rpl4, Large ribosomal subunit protein uL4c in Phaeodactylum tricornutum

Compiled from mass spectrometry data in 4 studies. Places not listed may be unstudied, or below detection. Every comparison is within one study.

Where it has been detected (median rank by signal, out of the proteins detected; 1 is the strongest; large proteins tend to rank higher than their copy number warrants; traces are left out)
cultured cells | rank 390 of 3100 (4 studies, 140 to 510)
cultured cells (Phaeodactylum tricornutum with Rhodophyticola sp.) | rank 500 of 4600 (1 study)
cultured cells (Phaeodactylum tricornutum with Marinobacter sp.) | rank 540 of 4300 (1 study)

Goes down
nitrogen starvation (no nitrate) vs nitrogen-rich medium, 7 days, in cultured Phaeodactylum tricornutum cells: 1.7× (n=3)